**aimp1 Aminoacyl tRNA synthetase complex-interacting multifunctional protein 1a in Danio rerio [B0V1K1]**

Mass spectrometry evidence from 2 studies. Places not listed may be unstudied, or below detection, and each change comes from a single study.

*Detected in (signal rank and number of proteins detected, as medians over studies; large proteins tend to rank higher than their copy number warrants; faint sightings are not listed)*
• larval trunk | #980 of 5700 (1 study)
• ventricle | #1600 of 5000 (1 study)
• atrium | #1700 of 5300 (1 study)